== Pyridoxine/pyridoxamine 5'-phosphate oxidase (pdxH) in Pseudomonas aeruginosa ==

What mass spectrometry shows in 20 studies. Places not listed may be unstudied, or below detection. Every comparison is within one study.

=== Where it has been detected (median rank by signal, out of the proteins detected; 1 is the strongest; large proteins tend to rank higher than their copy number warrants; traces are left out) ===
- cultured cells — #700 of 2800 (17 studies, middle half 450 to 890)
- cultured cells (Pseudomonas aeruginosa with Achromobacter xylosoxidans) — #400 of 840 (1 study)
- cultured cells (Pseudomonas aeruginosa with Pseudomonas phage phiKZ) — #940 of 3300 (1 study)
- cultured cells (Pseudomonas aeruginosa with Pseudomonas phage WCHPA-P1) — #1400 of 3400 (1 study)
- intracellular in epithelial cells (Pseudomonas aeruginosa with Homo sapiens) — #1600 of 4200 (1 study)

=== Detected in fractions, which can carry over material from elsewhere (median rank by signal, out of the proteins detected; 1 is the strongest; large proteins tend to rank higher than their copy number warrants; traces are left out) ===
- cultured cells, membranes — #640 of 3600 (1 study)

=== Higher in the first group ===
- hydrogen peroxide (2 h) vs untreated 2 h control, in Pseudomonas aeruginosa clinical isolate LESB58 grown in cation-adjusted Mueller-Hinton broth: 2x (n=4)

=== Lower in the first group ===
- carbenicillin (4 h) vs untreated 4 h control, in Pseudomonas aeruginosa clinical isolate LESB58 grown in cation-adjusted Mueller-Hinton broth: 2.7x (n=4)

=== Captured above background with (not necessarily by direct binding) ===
- heme probe IW02 vs DMSO, in probe-labelled, biotin-enriched proteins from Pseudomonas aeruginosa PAO1 cells: 2.4x (n=4)